== Cerebrospinal fluid proteins in amyotrophic lateral sclerosis compared with healthy controls, first visit ==

Cerebrospinal fluid from people with amyotrophic lateral sclerosis (ALS), a progressive degeneration of motor neurons, was compared with fluid from healthy controls at a first clinic visit. Abundant plasma-type proteins were removed by immunodepletion before label-free mass spectrometry.

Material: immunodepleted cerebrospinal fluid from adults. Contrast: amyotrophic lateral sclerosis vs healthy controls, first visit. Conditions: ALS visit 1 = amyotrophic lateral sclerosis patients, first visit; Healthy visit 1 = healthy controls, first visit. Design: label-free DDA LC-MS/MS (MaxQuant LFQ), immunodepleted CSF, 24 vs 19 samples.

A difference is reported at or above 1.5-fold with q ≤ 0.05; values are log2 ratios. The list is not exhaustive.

Of 752 proteins tested, 3 were higher and none lower in “ALS visit 1” than in “Healthy visit 1”.

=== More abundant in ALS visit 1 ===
• CHIT1: +2.9, 19/22 agree
• CHI3L2: +1.2, 24/24 agree
• CHI3L1: +0.7, 23/24 agree

The three proteins that rise significantly all belong to the chitinase family. Chitotriosidase-1 and chitinase-3-like proteins 1 and 2 are secreted mainly by activated microglia, macrophages and astrocytes, so their increase points to neuroinflammation in ALS. Chitotriosidase-1 shows the largest change, at nearly eight-fold.